Afap1 (Actin filament-associated protein 1), Rattus norvegicus

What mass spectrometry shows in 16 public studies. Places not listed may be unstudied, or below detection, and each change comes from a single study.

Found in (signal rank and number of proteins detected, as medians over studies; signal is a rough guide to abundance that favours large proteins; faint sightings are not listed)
• astrocytes; #1600 of 3700 (1 study)
• cortical neurons; #1700 of 3300 (2 studies, 1300 to 2100)
• cardiac fibroblasts; #1700 of 2800 (1 study)
• bone marrow mesenchymal stromal cells; #3000 of 7300 (1 study)
• oligodendrocyte precursor cells; #2200 of 3400 (1 study)
• spinal cord; #3000 of 6000 (2 studies, 2700 to 3300)
• cardiomyocytes; #2300 of 3500 (2 studies, 960 to 3600)
• atrial cardiomyocytes; #3000 of 4400 (1 study)
• INS-1E cells; #6000 of 10000 (1 study)

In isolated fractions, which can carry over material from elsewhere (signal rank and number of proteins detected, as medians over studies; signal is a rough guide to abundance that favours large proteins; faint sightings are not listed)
• L6 myoblasts, membranes; #1800 of 6200 (1 study)
• INS-1E cells, nucleus; #2400 of 9300 (1 study)

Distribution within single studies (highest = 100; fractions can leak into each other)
• fractions of INS-1E cells: nucleus 100, membranes 25, whole 15

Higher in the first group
• Tbx18 transduction vs GFP transduction — neonatal rat ventricular myocytes in culture — 1.6-fold (n=5)

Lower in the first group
• angiotumoroid (tumor cells plus microvascular fragments) vs tumor cell spheroid — angiotumoroids of primary rat breast tumor cells co-cultured with adipose-derived microvascular fragments in low-attachment culture vs spheroids of primary rat breast tumor cells grown in low-attachment culture — 6.2-fold (n=4)
• angiotumoroid (tumor cells plus microvascular fragments) vs microvascular fragment spheroid — angiotumoroids of primary rat breast tumor cells co-cultured with adipose-derived microvascular fragments in low-attachment culture vs spheroids of rat adipose-derived microvascular fragments grown in low-attachment culture — 2.2-fold (n=4)

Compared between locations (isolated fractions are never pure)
• cardiac fibroblasts vs cardiomyocytes — Rattus norvegicus — 1.9-fold higher (n=3)
• nucleus vs total lysate — Rattus norvegicus INS-1E cells — 6-fold higher (n=3)

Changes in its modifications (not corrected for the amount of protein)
• S669 phosphorylation (Q8VH46): hyperosmotic stress vs untreated — differentiated rat L6 myotubes — 2.3-fold lower (n=3)
• S680 phosphorylation (Q8VH46): thapsigargin vs untreated — differentiated rat L6 myotubes — 1.6-fold lower (n=4)